Homo sapiens C16orf58 – RUS1 family protein C16orf58 [H3BSM7]

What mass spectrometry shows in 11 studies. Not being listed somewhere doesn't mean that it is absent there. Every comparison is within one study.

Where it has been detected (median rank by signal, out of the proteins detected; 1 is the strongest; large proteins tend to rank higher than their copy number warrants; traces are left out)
- T2 cells  no. 1100 of 4700 (1 study)
- craniopharyngioma  no. 1400 of 5300 (1 study)
- osteoblasts  no. 2500 of 7100 (1 study)
- osteosarcoma cells  no. 2700 of 7100 (1 study)
- iris  no. 1700 of 2800 (1 study)
- bone marrow mesenchymal stem cells  no. 2700 of 7100 (1 study)
- giant cell tumor of bone cells  no. 3100 of 7000 (1 study)
- kidney tubular epithelial cells  no. 4100 of 9200 (1 study)
- LM2 cells  no. 3900 of 7400 (1 study)
- GSC456 glioblastoma stem cells  no. 4000 of 7000 (1 study)
- NALM-6 cells  no. 4600 of 8100 (1 study)
- K562 cells  no. 4600 of 8100 (1 study)

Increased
- day 4 of differentiation vs day 0 iPSCs [human Ff-I01 iPSCs differentiated into hepatocyte-like cells in 2D culture]: 1.7-fold (n=2)
- day 7 of differentiation vs day 0 iPSCs [human Ff-I01 iPSCs differentiated into hepatocyte-like cells in 2D culture]: 2.2-fold (n=3)
- day 9 of differentiation vs day 0 iPSCs [human Ff-I01 iPSCs differentiated into hepatocyte-like cells in 2D culture]: 2.4-fold (n=3)
- day 11 of differentiation vs day 0 iPSCs [human Ff-I01 iPSCs differentiated into hepatocyte-like cells in 2D culture]: 2.9-fold (n=3); this study has 3 more such comparisons

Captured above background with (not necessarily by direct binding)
- x-alk-IAA probe with UV vs DMSO vehicle [neutravidin pull-downs of clicked probe-labeled proteins from human epithelial cancer cells]: quantified only in x-alk-IAA UV (n=4)
- x-alk-IAA probe with UV vs without UV [neutravidin pull-downs of clicked probe-labeled proteins from human epithelial cancer cells]: 6.1-fold (n=4)

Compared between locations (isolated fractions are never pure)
- membrane/organelle fraction vs cytosol, resting cells [Homo sapiens CD4+ T cells]: 4.5-fold higher (n=3)